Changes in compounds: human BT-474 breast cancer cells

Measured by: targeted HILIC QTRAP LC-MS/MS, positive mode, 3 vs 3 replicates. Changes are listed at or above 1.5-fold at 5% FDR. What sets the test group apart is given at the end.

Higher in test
• 4-Aminobenzoic acid: 7.4×, 3/3 agree, q=3e-06
• Lysine: 4.5×, 3/3 agree, q=4e-06
• Citrulline: 3×, 3/3 agree, q=2e-06
• NADH: 2.8×, 3/3 agree, q=0.0006
• Valine: 2×, 3/3 agree, q=4e-06
• Histidine: 1.7×, 3/3 agree, q=1e-05
• Leucine: 1.6×, 3/3 agree, q=0.0001
• Tryptophan: 1.6×, 3/3 agree, q=1e-05
• Isoleucine: 1.5×, 3/3 agree, q=3e-05
• Tyrosine: 1.5×, 3/3 agree, q=0.0002

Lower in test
• Malonyl-CoA: 5.2×, 3/3 agree, q=2e-06
• Pantothenic acid: 2.1×, 3/3 agree, q=1e-05
• NAD+: 1.7×, 3/3 agree, q=3e-05
• Cyanocobalamin: 1.6×, 3/3 agree, q=0.005

The comparison: 2 µM rotenone vs untreated (24 h). Cells of the HER2-amplified breast carcinoma line BT-474 were exposed to 2 µM rotenone or DMSO for 24 h in RPMI-1640 with dialysed serum. Rotenone binds respiratory Complex I and stops electron transfer from NADH. Intracellular metabolites were extracted in cold methanol and measured on a targeted panel.

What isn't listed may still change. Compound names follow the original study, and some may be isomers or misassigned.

The NADH increase and NAD+ decrease point to the redox imbalance caused by Complex I blockade. Malonyl-CoA drops about five-fold. Essential and branched-chain amino acids, including valine, leucine, isoleucine, histidine and tryptophan, build up, possibly reflecting slower protein synthesis or amino acid catabolism.